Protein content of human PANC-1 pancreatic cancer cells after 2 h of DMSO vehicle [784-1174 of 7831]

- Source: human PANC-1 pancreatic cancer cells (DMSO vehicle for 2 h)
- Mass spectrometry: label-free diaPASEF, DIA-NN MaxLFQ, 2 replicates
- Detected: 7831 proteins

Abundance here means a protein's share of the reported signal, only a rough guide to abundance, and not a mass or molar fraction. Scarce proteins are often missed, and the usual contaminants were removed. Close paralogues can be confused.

784. DNA repair nuclease/redox regulator APEX1 (APEX1) [0.027%]
785. Cysteine-rich protein 2 (CRIP2) [0.027%]
786. Clathrin light chain B (CLTB) [0.027%]
787. Kinectin (KTN1) [0.027%]
788. Eukaryotic translation initiation factor 2 subunit 2 (EIF2S2) [0.027%]
789. AP-2 complex subunit alpha-2 (AP2A2) [0.027%]
790. RAC-beta serine/threonine-protein kinase (AKT2) [0.027%]
791. Histone deacetylase complex subunit SAP18 (SAP18) [0.027%]
792. Aminopeptidase N (ANPEP) [0.027%]
793. Serine/threonine-protein phosphatase 2A 65 kDa regulatory subunit A alpha isoform (PPP2R1A) [0.027%]
794. NADH dehydrogenase [ubiquinone] 1 alpha subcomplex subunit 13 (NDUFA13) [0.027%]
795. S-formylglutathione hydrolase (ESD) [0.027%]
796. U4/U6.U5 small nuclear ribonucleoprotein 27 kDa protein (SNRNP27) [0.027%]
797. Lysine--tRNA ligase (KARS1) [0.027%]
798. Platelet-activating factor acetylhydrolase IB subunit beta (PAFAH1B1) [0.027%]
799. DAZ-associated protein 1 (DAZAP1) [0.027%]
800. Proteasome activator complex subunit 2 (PSME2) [0.027%]
801. Tryptophan--tRNA ligase, cytoplasmic (WARS1) [0.027%]
802. Sodium/potassium-transporting ATPase subunit alpha-1 (ATP1A1) [0.026%]
803. Tropomyosin alpha-4 chain (TPM4) [0.026%]
804. Serpin B6 (SERPINB6) [0.026%]
805. Multifunctional methyltransferase subunit TRM112-like protein (TRMT112) [0.026%]
806. Sarcoplasmic/endoplasmic reticulum calcium ATPase 2 (ATP2A2) [0.026%]
807. Serine/threonine-protein kinase PAK 4 (PAK4) [0.026%]
808. Programmed cell death 6-interacting protein (PDCD6IP) [0.026%]
809. Muscleblind-like protein 1 (MBNL1) [0.026%]
810. Copper transport protein ATOX1 (ATOX1) [0.026%]
811. Fatty acid CoA ligase Acsl3 (ACSL3) [0.026%]
812. DnaJ homolog subfamily C member 8 (DNAJC8) [0.026%]
813. BUB3-interacting and GLEBS motif-containing protein ZNF207 (ZNF207) [0.026%]
814. Myeloid-derived growth factor (MYDGF) [0.026%]
815. Protein canopy homolog 2 (CNPY2) [0.026%]
816. Pyruvate dehydrogenase E1 component subunit beta, mitochondrial (PDHB) [0.026%]
817. 26S proteasome non-ATPase regulatory subunit 7 (PSMD7) [0.026%]
818. Methylosome subunit pICln (CLNS1A) [0.026%]
819. Cytoplasmic dynein 1 intermediate chain 2 (DYNC1I2) [0.026%]
820. 5'-nucleotidase (NT5E) [0.026%]
821. Thioredoxin, mitochondrial (TXN2) [0.026%]
822. ATPase family AAA domain-containing protein 3B (ATAD3B) [0.026%]
823. G-rich sequence factor 1 (GRSF1) [0.026%]
824. Cytochrome c oxidase assembly factor 4 homolog, mitochondrial (COA4) [0.025%]
825. Protein FAM50A (FAM50A) [0.025%]
826. NADH dehydrogenase [ubiquinone] 1 beta subcomplex subunit 11, mitochondrial (NDUFB11) [0.025%]
827. Tyrosine--tRNA ligase, cytoplasmic (YARS1) [0.025%]
828. Transformer-2 protein homolog beta (TRA2B) [0.025%]
829. Scaffold attachment factor B2 (SAFB2) [0.025%]
830. Ubiquitin-conjugating enzyme E2 N (UBE2N) [0.025%]
831. Aconitate hydratase, mitochondrial (ACO2) [0.025%]
832. DNA replication licensing factor MCM2 (MCM2) [0.025%]
833. Transcription elongation factor A protein 1 (TCEA1) [0.025%]
834. Tetratricopeptide repeat protein 1 (TTC1) [0.025%]
835. EH domain-containing protein 4 (EHD4) [0.025%]
836. Glutaminase kidney isoform, mitochondrial (GLS) [0.025%]
837. Septin-11 (SEPTIN11) [0.025%]
838. E3 ubiquitin-protein ligase HUWE1 (HUWE1) [0.025%]
839. Activator of 90 kDa heat shock protein ATPase homolog 1 (AHSA1) [0.025%]
840. NADH-cytochrome b5 reductase 3 (CYB5R3) [0.025%]
841. Isocitrate dehydrogenase [NADP] cytoplasmic (IDH1) [0.025%]
842. MARCKS-related protein (MARCKSL1) [0.025%]
843. H/ACA ribonucleoprotein complex subunit DKC1 (DKC1) [0.025%]
844. Vesicle-associated membrane protein-associated protein B/C (VAPB) [0.025%]
845. Cytochrome b5 type B (CYB5B) [0.025%]
846. RNA polymerase II-associated factor 1 homolog (PAF1) [0.025%]
847. 26S proteasome non-ATPase regulatory subunit 3 (PSMD3) [0.024%]
848. Protein ZNRD2 (ZNRD2) [0.024%]
849. Dynactin subunit 2 (DCTN2) [0.024%]
850. Small glutamine-rich tetratricopeptide repeat-containing protein alpha (SGTA) [0.024%]
851. 116 kDa U5 small nuclear ribonucleoprotein component (EFTUD2) [0.024%]
852. NF-kappa-B essential modulator (IKBKG) [0.024%]
853. Actin-related protein 2/3 complex subunit 2 (ARPC2) [0.024%]
854. Isoleucine--tRNA ligase, cytoplasmic (IARS1) [0.024%]
855. Peptidyl-prolyl cis-trans isomerase-like 1 (PPIL1) [0.024%]
856. Sorcin (SRI) [0.024%]
857. Ephrin type-A receptor 2 (EPHA2) [0.024%]
858. Importin-5 (IPO5) [0.024%]
859. D-dopachrome decarboxylase (DDT) [0.024%]
860. Ribonucleoside-diphosphate reductase subunit M2 (RRM2) [0.024%]
861. Very-long-chain enoyl-CoA reductase (TECR) [0.024%]
862. SPATS2-like protein (SPATS2L) [0.024%]
863. eIF5-mimic protein 1 (BZW2) [0.024%]
864. Multifunctional protein CAD (CAD) [0.024%]
865. YTH domain-containing family protein 2 (YTHDF2) [0.024%]
866. Large ribosomal subunit protein uL10m (MRPL10) [0.024%]
867. Integrin alpha-2 (ITGA2) [0.024%]
868. Splicing factor 3B subunit 4 (SF3B4) [0.024%]
869. Proliferation marker protein Ki-67 (MKI67) [0.024%]
870. Exportin-1 (XPO1) [0.024%]
871. Aminoacyl tRNA synthase complex-interacting multifunctional protein 1 (AIMP1) [0.024%]
872. Inactive C-alpha-formylglycine-generating enzyme 2 (SUMF2) [0.023%]
873. Putative beta-actin-like protein 3 (POTEKP) [0.023%]
874. Prefoldin subunit 1 (PFDN1) [0.023%]
875. BAG family molecular chaperone regulator 3 (BAG3) [0.023%]
876. Ribosome production factor 2 homolog (RPF2) [0.023%]
877. eIF5-mimic protein 2 (BZW1) [0.023%]
878. Delta-1-pyrroline-5-carboxylate synthase (ALDH18A1) [0.023%]
879. Synaptic vesicle membrane protein VAT-1 homolog (VAT1) [0.023%]
880. Dynein light chain roadblock-type 1 (DYNLRB1) [0.023%]
881. Inositol monophosphatase 1 (IMPA1) [0.023%]
882. Kinesin-1 heavy chain (KIF5B) [0.023%]
883. Integrin alpha-3 (ITGA3) [0.023%]
884. Hydroxyacyl-coenzyme A dehydrogenase, mitochondrial (HADH) [0.023%]
885. Ran GTPase-activating protein 1 (RANGAP1) [0.023%]
886. Proteasome subunit beta type-2 (PSMB2) [0.023%]
887. Coatomer subunit beta (COPB1) [0.023%]
888. Mitochondrial import receptor subunit TOM20 homolog (TOMM20) [0.023%]
889. Eukaryotic translation initiation factor 1A, X-chromosomal (EIF1AX) [0.023%]
890. Rho-related GTP-binding protein RhoC (RHOC) [0.023%]
891. Leucine-rich repeat flightless-interacting protein 1 (LRRFIP1) [0.023%]
892. RNA-binding protein EWS (EWSR1) [0.023%]
893. Splicing factor 3A subunit 1 (SF3A1) [0.023%]
894. Vesicle-associated membrane protein 3 (VAMP3) [0.023%]
895. Calpain small subunit 1 (CAPNS1) [0.023%]
896. Transmembrane emp24 domain-containing protein 4 (TMED4) [0.023%]
897. Protein arginine N-methyltransferase 5 (PRMT5) [0.023%]
898. Annexin A6 (ANXA6) [0.023%]
899. Unconventional myosin-Ic (MYO1C) [0.023%]
900. Thioredoxin-related transmembrane protein 1 (TMX1) [0.023%]
901. ADP-ribosylation factor-like protein 3 (ARL3) [0.023%]
902. 2,4-dienoyl-CoA reductase [(3E)-enoyl-CoA-producing], mitochondrial (DECR1) [0.023%]
903. Splicing factor 3B subunit 5 (SF3B5) [0.023%]
904. Polyadenylate-binding protein 2 (PABPN1) [0.023%]
905. Omega-amidase NIT2 (NIT2) [0.023%]
906. Phosphomannomutase 2 (PMM2) [0.023%]
907. Glutamyl-tRNA(Gln) amidotransferase subunit A, mitochondrial (QRSL1) [0.023%]
908. Copine-3 (CPNE3) [0.023%]
909. 26S proteasome non-ATPase regulatory subunit 12 (PSMD12) [0.023%]
910. SUMO-activating enzyme subunit 2 (UBA2) [0.023%]
911. Centromere/kinetochore protein zw10 homolog (ZW10) [0.023%]
912. AH receptor-interacting protein (AIP) [0.023%]
913. Luc7-like protein 3 (LUC7L3) [0.023%]
914. Lamin-B2 (LMNB2) [0.023%]
915. U6 snRNA-associated Sm-like protein LSm3 (LSM3) [0.022%]
916. DNA topoisomerase 2-alpha (TOP2A) [0.022%]
917. Sterol carrier protein 2 (SCP2) [0.022%]
918. Eukaryotic translation initiation factor 5B (EIF5B) [0.022%]
919. Superoxide dismutase [Mn], mitochondrial (SOD2) [0.022%]
920. Histone H1.0 (H1-0) [0.022%]
921. Malignant T-cell-amplified sequence 1 (MCTS1) [0.022%]
922. DNA replication licensing factor MCM7 (MCM7) [0.022%]
923. Mitochondrial import inner membrane translocase subunit TIM44 (TIMM44) [0.022%]
924. Secernin-1 (SCRN1) [0.022%]
925. Farnesyl pyrophosphate synthase (FDPS) [0.022%]
926. Glycylpeptide N-tetradecanoyltransferase 1 (NMT1) [0.022%]
927. 26S proteasome non-ATPase regulatory subunit 13 (PSMD13) [0.022%]
928. Electron transfer flavoprotein subunit beta (ETFB) [0.022%]
929. Proteasomal ubiquitin receptor ADRM1 (ADRM1) [0.022%]
930. Splicing factor 3A subunit 3 (SF3A3) [0.022%]
931. GDP-fucose protein O-fucosyltransferase 1 (POFUT1) [0.022%]
932. SUMO-activating enzyme subunit 1 (SAE1) [0.022%]
933. Xaa-Pro dipeptidase (PEPD) [0.022%]
934. Thyroid hormone receptor-associated protein 3 (THRAP3) [0.022%]
935. Ras-related protein Rab-6A (RAB6A) [0.022%]
936. Transportin-1 (TNPO1) [0.022%]
937. NADH dehydrogenase [ubiquinone] 1 beta subcomplex subunit 1 (NDUFB1) [0.022%]
938. G2/mitotic-specific cyclin-B1 (CCNB1) [0.021%]
939. Dihydropyrimidinase-related protein 2 (DPYSL2) [0.021%]
940. Treacle protein (TCOF1) [0.021%]
941. Secretory carrier-associated membrane protein 3 (SCAMP3) [0.021%]
942. Succinate dehydrogenase [ubiquinone] iron-sulfur subunit, mitochondrial (SDHB) [0.021%]
943. Heterochromatin protein 1-binding protein 3 (HP1BP3) [0.021%]
944. Serine/arginine-rich splicing factor 9 (SRSF9) [0.021%]
945. Proteasome activator complex subunit 3 (PSME3) [0.021%]
946. Tropomodulin-3 (TMOD3) [0.021%]
947. Insulin-like growth factor 2 mRNA-binding protein 2 (IGF2BP2) [0.021%]
948. Neutral amino acid transporter B(0) (SLC1A5) [0.021%]
949. Lysosome-associated membrane glycoprotein 1 (LAMP1) [0.021%]
950. Dual specificity mitogen-activated protein kinase kinase 1 (MAP2K1) [0.021%]
951. U6 snRNA-associated Sm-like protein LSm2 (LSM2) [0.021%]
952. Targeting protein for Xklp2 (TPX2) [0.021%]
953. Methionine adenosyltransferase 2 subunit beta (MAT2B) [0.021%]
954. Intermembrane lipid transfer protein VPS13D (VPS13D) [0.021%]
955. Cyclin-dependent kinases regulatory subunit 1 (CKS1B) [0.021%]
956. Serrate RNA effector molecule homolog (SRRT) [0.021%]
957. Vesicle-associated membrane protein 8 (VAMP8) [0.021%]
958. Progranulin (GRN) [0.021%]
959. Cold shock domain-containing protein E1 (CSDE1) [0.021%]
960. Serine/arginine-rich splicing factor 11 (SRSF11) [0.021%]
961. Scaffold protein ILK (ILK) [0.021%]
962. Mesencephalic astrocyte-derived neurotrophic factor (MANF) [0.021%]
963. Torsin-1A-interacting protein 1 (TOR1AIP1) [0.021%]
964. Signal recognition particle receptor subunit beta (SRPRB) [0.021%]
965. BRCA2 and CDKN1A-interacting protein (BCCIP) [0.021%]
966. Ras-related protein Rab-5C (RAB5C) [0.021%]
967. Protein DEK (DEK) [0.021%]
968. NADH dehydrogenase [ubiquinone] 1 alpha subcomplex subunit 10, mitochondrial (NDUFA10) [0.021%]
969. ATP synthase peripheral stalk subunit b, mitochondrial (ATP5PB) [0.021%]
970. Ribosome biogenesis regulatory protein homolog (RRS1) [0.021%]
971. Ubiquitin-conjugating enzyme E2 D3 (UBE2D3) [0.021%]
972. Ceramide synthase 2 (CERS2) [0.021%]
973. Annexin A7 (ANXA7) [0.021%]
974. Adipocyte plasma membrane-associated protein (APMAP) [0.021%]
975. Putative hydrolase DDAH2 (DDAH2) [0.021%]
976. Fructose-bisphosphate aldolase C (ALDOC) [0.02%]
977. NADH dehydrogenase [ubiquinone] 1 alpha subcomplex subunit 9, mitochondrial (NDUFA9) [0.02%]
978. Cystatin-B (CSTB) [0.02%]
979. Tripeptidyl-peptidase 1 (TPP1) [0.02%]
980. Normal mucosa of esophagus-specific gene 1 protein (NMES1) [0.02%]
981. WD40 repeat-containing protein SMU1 (SMU1) [0.02%]
982. Pre-mRNA-processing factor 40 homolog A (PRPF40A) [0.02%]
983. Chromobox protein homolog 5 (CBX5) [0.02%]
984. Guanine nucleotide-binding protein G(I)/G(S)/G(T) subunit beta-2 (GNB2) [0.02%]
985. DNA repair protein RAD50 (RAD50) [0.02%]
986. Protein phosphatase 1G (PPM1G) [0.02%]
987. ATP-citrate synthase (ACLY) [0.02%]
988. Glyoxalase domain-containing protein 4 (GLOD4) [0.02%]
989. Conserved oligomeric Golgi complex subunit 4 (COG4) [0.02%]
990. Calpain-1 catalytic subunit (CAPN1) [0.02%]
991. Zinc finger protein ZPR1 (ZPR1) [0.02%]
992. Procollagen-lysine,2-oxoglutarate 5-dioxygenase 2 (PLOD2) [0.02%]
993. Leukocyte surface antigen CD47 (CD47) [0.02%]
994. Palmitoyl-protein thioesterase 1 (PPT1) [0.02%]
995. Serine/threonine-protein phosphatase PP1-beta catalytic subunit (PPP1CB) [0.02%]
996. Cytosolic acyl coenzyme A thioester hydrolase (ACOT7) [0.02%]
997. Biotinidase (BTD) [0.02%]
998. Chromobox protein homolog 1 (CBX1) [0.02%]
999. Periodic tryptophan protein 1 homolog (PWP1) [0.02%]
1000. Sex comb on midleg-like protein 2 (SCML2) [0.02%]
1001. Adenylosuccinate synthetase isozyme 2 (ADSS2) [0.02%]
1002. Ubiquitin-conjugating enzyme E2 Z (UBE2Z) [0.02%]
1003. Chloride intracellular channel protein 4 (CLIC4) [0.02%]
1004. Developmentally-regulated GTP-binding protein 1 (DRG1) [0.02%]
1005. Protein SEC13 homolog (SEC13) [0.02%]
1006. Alpha-ketoglutarate dehydrogenase component 4 (KGD4) [0.02%]
1007. AP-2 complex subunit mu (AP2M1) [0.02%]
1008. Calcyclin-binding protein (CACYBP) [0.02%]
1009. Peptidyl-prolyl cis-trans isomerase H (PPIH) [0.02%]
1010. CDGSH iron-sulfur domain-containing protein 1 (CISD1) [0.02%]
1011. ATP-binding cassette sub-family E member 1 (ABCE1) [0.02%]
1012. Pinin (PNN) [0.02%]
1013. Caspase-3 (CASP3) [0.02%]
1014. Mitochondrial import receptor subunit TOM40 homolog (TOMM40) [0.02%]
1015. Protein dpy-30 homolog (DPY30) [0.019%]
1016. Cytochrome c oxidase assembly protein COX20, mitochondrial (COX20) [0.019%]
1017. SH3 domain-binding protein 4 (SH3BP4) [0.019%]
1018. Splicing factor 3B subunit 1 (SF3B1) [0.019%]
1019. Protein phosphatase 1 regulatory subunit 14A (PPP1R14A) [0.019%]
1020. Ras GTPase-activating protein-binding protein 2 (G3BP2) [0.019%]
1021. Nucleolysin TIAR (TIAL1) [0.019%]
1022. Protein transport protein Sec61 subunit gamma (SEC61G) [0.019%]
1023. Sterol O-acyltransferase 1 (SOAT1) [0.019%]
1024. Cysteine and histidine-rich domain-containing protein 1 (CHORDC1) [0.019%]
1025. Protein S100-A4 (S100A4) [0.019%]
1026. Splicing factor 3B subunit 3 (SF3B3) [0.019%]
1027. ADP-ribosylation factor 4 (ARF4) [0.019%]
1028. Membrane-associated progesterone receptor component 2 (PGRMC2) [0.019%]
1029. BLOC-2 complex member HPS5 (HPS5) [0.019%]
1030. Proline-rich AKT1 substrate 1 (AKT1S1) [0.019%]
1031. DnaJ homolog subfamily C member 9 (DNAJC9) [0.019%]
1032. Adenylate kinase isoenzyme 6 (AK6) [0.019%]
1033. Protein arginine N-methyltransferase 1 (PRMT1) [0.019%]
1034. 26S proteasome non-ATPase regulatory subunit 6 (PSMD6) [0.019%]
1035. Flap endonuclease 1 (FEN1) [0.019%]
1036. Epidermal growth factor receptor (EGFR) [0.019%]
1037. Delta(14)-sterol reductase LBR (LBR) [0.019%]
1038. DNA replication licensing factor MCM6 (MCM6) [0.019%]
1039. FACT complex subunit SPT16 (SUPT16H) [0.019%]
1040. Dihydrolipoyllysine-residue succinyltransferase component of 2-oxoglutarate dehydrogenase complex, mitochondrial (DLST) [0.019%]
1041. Cation-independent mannose-6-phosphate receptor (IGF2R) [0.019%]
1042. Isocitrate dehydrogenase [NAD] subunit alpha, mitochondrial (IDH3A) [0.019%]
1043. Serum paraoxonase/arylesterase 2 (PON2) [0.019%]
1044. Sterol-4-alpha-carboxylate 3-dehydrogenase, decarboxylating (NSDHL) [0.019%]
1045. Serine--tRNA ligase, mitochondrial (SARS2) [0.019%]
1046. Ubiquitin thioesterase OTUB1 (OTUB1) [0.019%]
1047. DnaJ homolog subfamily B member 1 (DNAJB1) [0.019%]
1048. Na(+)/H(+) exchange regulatory cofactor NHE-RF1 (NHERF1) [0.019%]
1049. Probable ATP-dependent RNA helicase DDX60 (DDX60) [0.019%]
1050. Transcriptional coactivator YAP1 (YAP1) [0.019%]
1051. ERO1-like protein alpha (ERO1A) [0.019%]
1052. Inosine triphosphate pyrophosphatase (ITPA) [0.019%]
1053. Cleavage and polyadenylation specificity factor subunit 5 (NUDT21) [0.019%]
1054. Voltage-gated monoatomic cation channel TMEM109 (TMEM109) [0.019%]
1055. Putative RNA-binding protein Luc7-like 2 (LUC7L2) [0.019%]
1056. Proteasome subunit beta type-5 (PSMB5) [0.019%]
1057. CYFIP-related Rac1 interactor B (CYRIB) [0.019%]
1058. Collagen alpha-1(XVIII) chain (COL18A1) [0.019%]
1059. NADH dehydrogenase [ubiquinone] 1 beta subcomplex subunit 9 (NDUFB9) [0.019%]
1060. Astrocytic phosphoprotein PEA-15 (PEA15) [0.019%]
1061. Small ribosomal subunit protein mS31 (MRPS31) [0.019%]
1062. DNA replication licensing factor MCM4 (MCM4) [0.019%]
1063. Proteasome assembly chaperone 1 (PSMG1) [0.019%]
1064. BAR/IMD domain-containing adapter protein 2 (BAIAP2) [0.019%]
1065. Protein RCC2 (RCC2) [0.019%]
1066. Zinc finger protein 280D (ZNF280D) [0.019%]
1067. Protein FAM162A (FAM162A) [0.019%]
1068. Mitochondrial import receptor subunit TOM34 (TOMM34) [0.019%]
1069. Annexin A11 (ANXA11) [0.019%]
1070. Tubulin alpha-3C chain (TUBA3C) [0.019%]
1071. Nucleolar protein 56 (NOP56) [0.018%]
1072. Serine/arginine repetitive matrix protein 1 (SRRM1) [0.018%]
1073. Ubiquitin-conjugating enzyme E2 variant 2 (UBE2V2) [0.018%]
1074. Microtubule-associated protein 1B (MAP1B) [0.018%]
1075. Cytochrome b-c1 complex subunit Rieske, mitochondrial (UQCRFS1) [0.018%]
1076. Adenosine kinase (ADK) [0.018%]
1077. Myelin expression factor 2 (MYEF2) [0.018%]
1078. Beta-hexosaminidase subunit beta (HEXB) [0.018%]
1079. Ataxin-2-like protein (ATXN2L) [0.018%]
1080. Beta-catenin-like protein 1 (CTNNBL1) [0.018%]
1081. Thioredoxin domain-containing protein 9 (TXNDC9) [0.018%]
1082. ATP-binding cassette sub-family F member 2 (ABCF2) [0.018%]
1083. Sideroflexin-1 (SFXN1) [0.018%]
1084. Syntaxin-7 (STX7) [0.018%]
1085. Protein MIX23 (MIX23) [0.018%]
1086. Chaperone Ric-8A (RIC8A) [0.018%]
1087. Translocon-associated protein subunit alpha (SSR1) [0.018%]
1088. Catenin delta-1 (CTNND1) [0.018%]
1089. Mitochondrial import inner membrane translocase subunit Tim9 (TIMM9) [0.018%]
1090. Protein FAM3A (FAM3A) [0.018%]
1091. Leukotriene A-4 hydrolase (LTA4H) [0.018%]
1092. Pre-mRNA-processing-splicing factor 8 (PRPF8) [0.018%]
1093. Ras suppressor protein 1 (RSU1) [0.018%]
1094. Protein transport protein Sec24C (SEC24C) [0.018%]
1095. Mitochondrial import inner membrane translocase subunit Tim10 (TIMM10) [0.018%]
1096. Reticulocalbin-1 (RCN1) [0.018%]
1097. Vacuolar protein sorting-associated protein 29 (VPS29) [0.018%]
1098. Pterin-4-alpha-carbinolamine dehydratase (PCBD1) [0.018%]
1099. ATP-dependent RNA helicase DDX18 (DDX18) [0.018%]
1100. Ribosome biogenesis protein BOP1 (BOP1) [0.018%]
1101. Heat shock 70 kDa protein 4L (HSPA4L) [0.018%]
1102. Ubiquitin-associated protein 2-like (UBAP2L) [0.018%]
1103. Large ribosomal subunit protein mL41 (MRPL41) [0.018%]
1104. Hexokinase-1 (HK1) [0.018%]
1105. Polyribonucleotide nucleotidyltransferase 1, mitochondrial (PNPT1) [0.018%]
1106. DnaJ homolog subfamily B member 11 (DNAJB11) [0.018%]
1107. E3 ubiquitin-protein ligase RBX1 (RBX1) [0.018%]
1108. U6 snRNA-associated Sm-like protein LSm7 (LSM7) [0.018%]
1109. Ribosomal RNA small subunit methyltransferase NEP1 (EMG1) [0.018%]
1110. Peptidyl-prolyl cis-trans isomerase NIMA-interacting 4 (PIN4) [0.018%]
1111. Low molecular weight phosphotyrosine protein phosphatase (ACP1) [0.018%]
1112. RNA-binding protein 39 (RBM39) [0.018%]
1113. FACT complex subunit SSRP1 (SSRP1) [0.018%]
1114. Lysosomal protective protein (CTSA) [0.018%]
1115. 26S proteasome non-ATPase regulatory subunit 9 (PSMD9) [0.018%]
1116. Zinc finger protein-like 1 (ZFPL1) [0.018%]
1117. Programmed cell death protein 10 (PDCD10) [0.018%]
1118. Interleukin-18 (IL18) [0.018%]
1119. NADH dehydrogenase [ubiquinone] flavoprotein 2, mitochondrial (NDUFV2) [0.018%]
1120. Glutaryl-CoA dehydrogenase, mitochondrial (GCDH) [0.018%]
1121. Apoptotic chromatin condensation inducer in the nucleus (ACIN1) [0.018%]
1122. Serine/threonine-protein phosphatase PP1-gamma catalytic subunit (PPP1CC) [0.018%]
1123. NADH dehydrogenase [ubiquinone] 1 alpha subcomplex subunit 5 (NDUFA5) [0.018%]
1124. Charged multivesicular body protein 2a (CHMP2A) [0.017%]
1125. Nicotinamide phosphoribosyltransferase (NAMPT) [0.017%]
1126. Endothelial differentiation-related factor 1 (EDF1) [0.017%]
1127. ATP synthase F(0) complex subunit g, mitochondrial (ATP5MG) [0.017%]
1128. Tetratricopeptide repeat protein 28 (TTC28) [0.017%]
1129. Cofilin-2 (CFL2) [0.017%]
1130. Translocon-associated protein subunit delta (SSR4) [0.017%]
1131. Chromatin target of PRMT1 protein (CHTOP) [0.017%]
1132. Electrogenic aspartate/glutamate antiporter SLC25A13, mitochondrial (SLC25A13) [0.017%]
1133. Polypeptide N-acetylgalactosaminyltransferase 2 (GALNT2) [0.017%]
1134. NADPH--cytochrome P450 reductase (POR) [0.017%]
1135. GTPase KRas (KRAS) [0.017%]
1136. Translocon-associated protein subunit gamma (SSR3) [0.017%]
1137. Ubiquitin carboxyl-terminal hydrolase 5 (USP5) [0.017%]
1138. Cytoplasmic dynein 1 light intermediate chain 1 (DYNC1LI1) [0.017%]
1139. Protein NipSnap homolog 2 (NIPSNAP2) [0.017%]
1140. cAMP-dependent protein kinase type I-alpha regulatory subunit (PRKAR1A) [0.017%]
1141. Leucine--tRNA ligase, cytoplasmic (LARS1) [0.017%]
1142. Testin (TES) [0.017%]
1143. Thioredoxin-like protein 1 (TXNL1) [0.017%]
1144. Monocarboxylate transporter 4 (SLC16A3) [0.017%]
1145. Dynamin-1-like protein (DNM1L) [0.017%]
1146. FMR1-interacting protein NUFIP2 (NUFIP2) [0.017%]
1147. Protein LLP homolog (LLPH) [0.017%]
1148. Pescadillo homolog (PES1) [0.017%]
1149. Alpha-taxilin (TXLNA) [0.017%]
1150. NADH dehydrogenase [ubiquinone] 1 alpha subcomplex subunit 8 (NDUFA8) [0.017%]
1151. Glutamine--fructose-6-phosphate aminotransferase [isomerizing] 1 (GFPT1) [0.017%]
1152. Transducin beta-like protein 2 (TBL2) [0.017%]
1153. Cell division cycle and apoptosis regulator protein 1 (CCAR1) [0.017%]
1154. Rab-like protein 3 (RABL3) [0.017%]
1155. Oligoribonuclease, mitochondrial (REXO2) [0.017%]
1156. RNA transcription, translation and transport factor protein (RTRAF) [0.017%]
1157. Calcium-binding protein 39 (CAB39) [0.017%]
1158. SNW domain-containing protein 1 (SNW1) [0.017%]
1159. Cleavage stimulation factor subunit 2 (CSTF2) [0.017%]
1160. Protein PBDC1 (PBDC1) [0.017%]
1161. Transmembrane emp24 domain-containing protein 10 (TMED10) [0.017%]
1162. Protein transport protein Sec23B (SEC23B) [0.017%]
1163. Signal peptidase complex catalytic subunit SEC11A (SEC11A) [0.017%]
1164. COP9 signalosome complex subunit 3 (COPS3) [0.017%]
1165. OCIA domain-containing protein 1 (OCIAD1) [0.017%]
1166. Nucleoplasmin-3 (NPM3) [0.017%]
1167. Calcium-regulated heat-stable protein 1 (CARHSP1) [0.017%]
1168. Histone acetyltransferase type B catalytic subunit (HAT1) [0.017%]
1169. Zinc phosphodiesterase ELAC protein 2 (ELAC2) [0.017%]
1170. Peptidyl-prolyl cis-trans isomerase F, mitochondrial (PPIF) [0.017%]
1171. Protein RER1 (RER1) [0.017%]
1172. Replication factor C subunit 4 (RFC4) [0.017%]
1173. Pre-mRNA-processing factor 6 (PRPF6) [0.017%]
1174. Nuclear pore glycoprotein p62 (NUP62) [0.017%]